== Choline transporter-like protein 2 (SLC44A2) in Bos taurus [A5D7H3] ==

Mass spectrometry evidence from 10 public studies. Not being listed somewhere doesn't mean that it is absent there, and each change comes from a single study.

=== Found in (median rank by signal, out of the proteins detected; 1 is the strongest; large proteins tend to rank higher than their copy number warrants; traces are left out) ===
blastocyst; #1200 of 2300 (1 study)
testis; #2000 of 4400 (1 study)
myoblasts; #2200 of 4800 (1 study)
kidney; #2300 of 5200 (1 study)
granulosa cells; #2300 of 4100 (1 study)

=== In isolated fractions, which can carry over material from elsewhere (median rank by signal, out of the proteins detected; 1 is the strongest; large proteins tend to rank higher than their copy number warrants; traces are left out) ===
seminal plasma, extracellular vesicles; #190 of 1800 (1 study)
blood serum, filter-retained particles; #210 of 1100 (1 study)
uterine fluid, extracellular vesicles; #430 of 2100 (1 study)
rod outer segments, membranes; #560 of 2900 (1 study)

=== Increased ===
primary bovine myoblast lines derived from skeletal muscle and expanded in culture; conventional differentiation medium vs undifferentiated myoblasts in myoblast medium: 2.3x (n=2)

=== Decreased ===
small extracellular vesicles isolated by ultracentrifugation from foetal bovine serum; heat inactivation after EV depletion vs no heat inactivation: 4.7x (n=3)